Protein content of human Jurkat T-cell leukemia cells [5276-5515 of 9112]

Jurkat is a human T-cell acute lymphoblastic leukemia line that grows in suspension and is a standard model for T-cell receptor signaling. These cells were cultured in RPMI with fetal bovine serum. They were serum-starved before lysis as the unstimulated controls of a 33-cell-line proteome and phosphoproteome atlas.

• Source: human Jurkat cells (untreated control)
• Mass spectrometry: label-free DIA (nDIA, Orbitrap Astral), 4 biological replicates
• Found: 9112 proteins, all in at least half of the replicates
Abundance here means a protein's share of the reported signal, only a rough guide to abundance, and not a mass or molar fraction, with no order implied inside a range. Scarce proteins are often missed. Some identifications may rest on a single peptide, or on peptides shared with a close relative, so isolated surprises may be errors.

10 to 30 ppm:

| symbol | description |
| --- | --- |
| ABHD17B | Alpha/beta hydrolase domain-containing protein 17B |
| ACBD7 | Acyl-CoA-binding domain-containing protein 7 |
| ADAM17 | Disintegrin and metalloproteinase domain-containing protein 17 |
| AFDN | Afadin |
| ALMS1 | Centrosome-associated protein ALMS1 |
| AMBRA1 | Activating molecule in BECN1-regulated autophagy protein 1 |
| ANAPC10 | Anaphase-promoting complex subunit 10 |
| ANKRD13A | Ankyrin repeat domain-containing protein 13A |
| ANKRD40 | Ankyrin repeat domain-containing protein 40 |
| ANKRD54 | Ankyrin repeat domain-containing protein 54 |
| AP4B1 | AP-4 complex subunit beta-1 |
| AP4E1 | AP-4 complex subunit epsilon-1 |
| APAF1 | Apoptotic protease-activating factor 1 |
| ARID3B | AT-rich interactive domain-containing protein 3B |
| ARK2N | Protein ARK2N |
| ASL | Argininosuccinate lyase |
| ATF7 | Cyclic AMP-dependent transcription factor ATF-7 |
| ATP2C1 | Calcium-transporting ATPase type 2C member 1 |
| ATP6V0A4 | V-type proton ATPase 116 kDa subunit a 4 |
| AURKA | Aurora kinase A |
| AURKC | Aurora kinase C |
| BLOC1S4 | Biogenesis of lysosome-related organelles complex 1 subunit 4 |
| BPIFB1 | BPI fold-containing family B member 1 |
| BSDC1 | BSD domain-containing protein 1 |
| BTRC | F-box/WD repeat-containing protein 1A |
| C15orf40 | UPF0235 protein C15orf40 |
| C19orf47 | Uncharacterized protein C19orf47 |
| C1orf198 | Uncharacterized protein C1orf198 |
| C1orf50 | Uncharacterized protein C1orf50 |
| CACTIN | Splicing factor Cactin |
| CACUL1 | CDK2-associated and cullin domain-containing protein 1 |
| CADM1 | Cell adhesion molecule 1 |
| CASC3 | Protein CASC3 |
| CBX2 | Chromobox protein homolog 2 |
| CCDC174 | Coiled-coil domain-containing protein 174 |
| CCND3 | G1/S-specific cyclin-D3 |
| CCNL1 | Cyclin-L1 |
| CD1A | T-cell surface glycoprotein CD1a |
| CDS2 | Phosphatidate cytidylyltransferase 2 |
| CENPE | Centromere-associated protein E |
| CENPL | Centromere protein L |
| CENPW | Centromere protein W |
| CEP192 | Centrosomal protein of 192 kDa |
| CEPT1 | Choline/ethanolaminephosphotransferase 1 |
| CHTF8 | Chromosome transmission fidelity protein 8 homolog |
| CNNM3 | Metal transporter CNNM3 |
| COG8 | Conserved oligomeric Golgi complex subunit 8 |
| COMMD1 | COMM domain-containing protein 1 |
| COQ8B | Atypical kinase COQ8B, mitochondrial |
| CSNK1G3 | Casein kinase I isoform gamma-3 |
| CTDNEP1 | CTD nuclear envelope phosphatase 1 |
| CYB5R4 | Cytochrome b5 reductase 4 |
| DAP | Death-associated protein 1 |
| DDHD1 | Phospholipase DDHD1 |
| DENND1A | DENN domain-containing protein 1A |
| DHRSX | Polyprenol dehydrogenase |
| DIAPH1 | Protein diaphanous homolog 1 |
| DICER1 | Endoribonuclease Dicer |
| DNAAF2 | Protein kintoun |
| DNAJB14 | DnaJ homolog subfamily B member 14 |
| DNAL4 | Dynein axonemal light chain 4 |
| DOK1 | Docking protein 1 |
| DOP1B | Protein DOP1B |
| DPCD | Protein DPCD |
| DVL3 | Segment polarity protein dishevelled homolog DVL-3 |
| DYNC2I2 | Cytoplasmic dynein 2 intermediate chain 2 |
| EAF1 | ELL-associated factor 1 |
| EAPP | E2F-associated phosphoprotein |
| EDEM3 | ER degradation-enhancing alpha-mannosidase-like protein 3 |
| EHBP1 | EH domain-binding protein 1 |
| EHBP1L1 | EH domain-binding protein 1-like protein 1 |
| EP300 | Histone acetyltransferase p300 |
| ERICH1 | Glutamate-rich protein 1 |
| FAM111A | Serine protease FAM111A |
| FBXO9 | F-box only protein 9 |
| FBXW9 | F-box/WD repeat-containing protein 9 |
| FGFR1OP2 | FGFR1 oncogene partner 2 |
| FLVCR1 | Choline/ethanolamine transporter FLVCR1 |
| FOXP1 | Forkhead box protein P1 |
| FSD1 | Fibronectin type III and SPRY domain-containing protein 1 |
| GABPB1 | GA-binding protein subunit beta-1 |
| GCAT | 2-amino-3-ketobutyrate coenzyme A ligase, mitochondrial |
| GFI1 | Zinc finger protein Gfi-1 |
| GOLGA4 | Golgin subfamily A member 4 |
| GPHN | Gephyrin |
| GPN3 | GPN-loop GTPase 3 |
| GRK6 | G protein-coupled receptor kinase 6 |
| GSN | Gelsolin |
| GSTCD | Glutathione S-transferase C-terminal domain-containing protein |
| GTF2H1 | General transcription factor IIH subunit 1 |
| GUF1 | Translation factor GUF1, mitochondrial |
| H2BC20P/H2BC19P | Putative histone H2B type 2-C |
| H6PD | GDH/6PGL endoplasmic bifunctional protein |
| HAUS3 | HAUS augmin-like complex subunit 3 |
| HDAC5 | Histone deacetylase 5 |
| HLA-E | HLA class I histocompatibility antigen, alpha chain E |
| HVCN1 | Voltage-gated hydrogen channel 1 |
| IQSEC2 | IQ motif and SEC7 domain-containing protein 2 |
| IRAK1 | Interleukin-1 receptor-associated kinase 1 |
| ITPKC | Inositol-trisphosphate 3-kinase C |
| KCNAB1 | Voltage-gated potassium channel subunit beta-1 |
| KIAA1191 | Putative monooxygenase p33MONOX |
| KIF13A | Kinesin-like protein KIF13A |
| KIF1A | Kinesin-like protein KIF1A |
| KIF1C | Kinesin-like protein KIF1C |
| KLF13 | Krueppel-like factor 13 |
| KLHL11 | Kelch-like protein 11 |
| LGALS8 | Galectin-8 |
| LIG4 | DNA ligase 4 |
| LIMD2 | LIM domain-containing protein 2 |
| LMF2 | Lipase maturation factor 2 |
| LRR1 | Leucine-rich repeat protein 1 |
| LRRC1 | Leucine-rich repeat-containing protein 1 |
| LRRC8C | Volume-regulated anion channel subunit LRRC8C |
| MAGEA9 | Melanoma-associated antigen 9 |
| MAST4 | Microtubule-associated serine/threonine-protein kinase 4 |
| MB21D2 | Nucleotidyltransferase MB21D2 |
| MCAM | Cell surface glycoprotein MUC18 |
| MEF2D | Myocyte-specific enhancer factor 2D |
| MFGE8 | Lactadherin |
| MGAT1 | Alpha-1,3-mannosyl-glycoprotein 2-beta-N-acetylglucosaminyltransferase |
| MOB2 | MOB kinase activator 2 |
| MRS2 | Magnesium transporter MRS2 homolog, mitochondrial |
| MSRA | Mitochondrial peptide methionine sulfoxide reductase |
| MTMR7 | Phosphatidylinositol-3-phosphate phosphatase MTMR7 |
| MTRES1 | Mitochondrial transcription rescue factor 1 |
| MUTYH | Adenine DNA glycosylase |
| MYPN | Myopalladin |
| NADK | NAD kinase |
| NAGA | Alpha-N-acetylgalactosaminidase |
| NARF | Nuclear prelamin A recognition factor |
| NAXD | ATP-dependent (S)-NAD(P)H-hydrate dehydratase |
| NDRG1 | Protein NDRG1 |
| NFATC3 | Nuclear factor of activated T-cells, cytoplasmic 3 |
| NFX1 | Transcriptional repressor NF-X1 |
| NGRN | Neugrin |
| NLRX1 | NLR family member X1 |
| NPAT | Protein NPAT |
| NR2C2 | Nuclear receptor subfamily 2 group C member 2 |
| NRBF2 | Nuclear receptor-binding factor 2 |
| NSMAF | Protein FAN |
| NSUN6 | tRNA (cytosine(72)-C(5))-methyltransferase NSUN6 |
| PANK3 | Pantothenate kinase 3 |
| PBX2 | Pre-B-cell leukemia transcription factor 2 |
| PECAM1 | Platelet endothelial cell adhesion molecule |
| PGR | Progesterone receptor |
| PHKA1 | Phosphorylase b kinase regulatory subunit alpha, skeletal muscle isoform |
| PI4K2B | Phosphatidylinositol 4-kinase type 2-beta |
| PIBF1 | Progesterone-induced-blocking factor 1 |
| PIGBOS1 | Protein PIGBOS1 |
| PIK3CA | Phosphatidylinositol 4,5-bisphosphate 3-kinase catalytic subunit alpha isoform |
| POGK | Pogo transposable element with KRAB domain |
| PRSS21 | Testisin |
| PSD4 | PH and SEC7 domain-containing protein 4 |
| PTAR1 | Protein prenyltransferase alpha subunit repeat-containing protein 1 |
| PTGR2 | Prostaglandin reductase 2 |
| PTK2B | Protein-tyrosine kinase 2-beta |
| PUS7L | Pseudouridylate synthase PUS7L |
| PYGO2 | Pygopus homolog 2 |
| R3HDM1 | R3H domain-containing protein 1 |
| RAB12 | Ras-related protein Rab-12 |
| RAPGEF6 | Rap guanine nucleotide exchange factor 6 |
| RCCD1 | RCC1 domain-containing protein 1 |
| RFLNB | Refilin-B |
| RFTN1 | Raftlin |
| RFX5 | DNA-binding protein RFX5 |
| RICTOR | Rapamycin-insensitive companion of mTOR |
| RIPK3 | Receptor-interacting serine/threonine-protein kinase 3 |
| RNF123 | E3 ubiquitin-protein ligase RNF123 |
| RNF126 | E3 ubiquitin-protein ligase RNF126 |
| RNF149 | E3 ubiquitin-protein ligase RNF149 |
| RPS6KA4 | Ribosomal protein S6 kinase alpha-4 |
| RUFY2 | RUN and FYVE domain-containing protein 2 |
| SAYSD1 | SAYSvFN domain-containing protein 1 |
| SCRN3 | Secernin-3 |
| SEC22A | Vesicle-trafficking protein SEC22a |
| SELENOK | Selenoprotein K |
| SELENOT | Thioredoxin reductase-like selenoprotein T |
| SEPSECS | O-phosphoseryl-tRNA(Sec) selenium transferase |
| SETMAR | Histone-lysine N-methyltransferase SETMAR |
| SETX | Probable helicase senataxin |
| SHARPIN | Sharpin |
| SHCBP1 | SHC SH2 domain-binding protein 1 |
| SLA2 | Src-like-adapter 2 |
| SLAIN1 | SLAIN motif-containing protein 1 |
| SLC4A2 | Anion exchange protein 2 |
| SLC52A2 | Solute carrier family 52, riboflavin transporter, member 2 |
| SLF1 | SMC5-SMC6 complex localization factor protein 1 |
| SLFN5 | Schlafen family member 5 |
| SMYD2 | N-lysine methyltransferase SMYD2 |
| SP110 | Sp110 nuclear body protein |
| SPA17 | Sperm surface protein Sp17 |
| SPATS2 | Spermatogenesis-associated serine-rich protein 2 |
| SPECC1L | Cytospin-A |
| SPG11 | Spatacsin |
| SPRYD7 | SPRY domain-containing protein 7 |
| SPTBN4 | Spectrin beta chain, non-erythrocytic 4 |
| SRR | Serine racemase |
| STK11IP | Serine/threonine-protein kinase 11-interacting protein |
| STK17B | Serine/threonine-protein kinase 17B |
| SUN1 | SUN domain-containing protein 1 |
| SUN2 | SUN domain-containing protein 2 |
| SUV39H1 | Histone-lysine N-methyltransferase SUV39H1 |
| SYNE3 | Nesprin-3 |
| SYS1 | Protein SYS1 homolog |
| TAF1L | Transcription initiation factor TFIID subunit 1-like |
| TAF9B | Transcription initiation factor TFIID subunit 9B |
| TAOK2 | Serine/threonine-protein kinase TAO2 |
| TATDN3 | Deoxyribonuclease TATDN3 |
| TAX1BP1 | Tax1-binding protein 1 |
| TDRD3 | Tudor domain-containing protein 3 |
| THTPA | Thiamine-triphosphatase |
| TJAP1 | Tight junction-associated protein 1 |
| TMEM179B | Transmembrane protein 179B |
| TMEM259 | Membralin |
| TMEM68 | DGAT1/2-independent enzyme synthesizing storage lipids |
| TMPPE | Transmembrane protein with metallophosphoesterase domain |
| TMUB2 | Transmembrane and ubiquitin-like domain-containing protein 2 |
| TRIM11 | E3 ubiquitin-protein ligase TRIM11 |
| TRPT1 | tRNA 2'-phosphotransferase 1 |
| TSC2 | Tuberin |
| TSEN2 | tRNA-splicing endonuclease subunit Sen2 |
| TTF1 | Transcription termination factor 1 |
| TUT7 | Terminal uridylyltransferase 7 |
| TYW1 | S-adenosyl-L-methionine-dependent tRNA 4-demethylwyosine synthase TYW1 |
| UBP1 | Upstream-binding protein 1 |
| UCK1 | Uridine-cytidine kinase 1 |
| ULBP2 | UL16-binding protein 2 |
| UVRAG | UV radiation resistance-associated gene protein |
| VPS41 | Vacuolar protein sorting-associated protein 41 homolog |
| XRCC3 | DNA repair protein XRCC3 |
| YAF2 | YY1-associated factor 2 |
| ZBTB11 | Zinc finger and BTB domain-containing protein 11 |
| ZBTB8OS | Protein archease |
| ZCCHC17 | Zinc finger CCHC domain-containing protein 17 |
| ZNF330 | Zinc finger protein 330 |
| ZNF428 | Zinc finger protein 428 |
| ZNF512B | Zinc finger protein 512B |
| ZNF687 | Zinc finger protein 687 |
| ZNFX1 | NFX1-type zinc finger-containing protein 1 |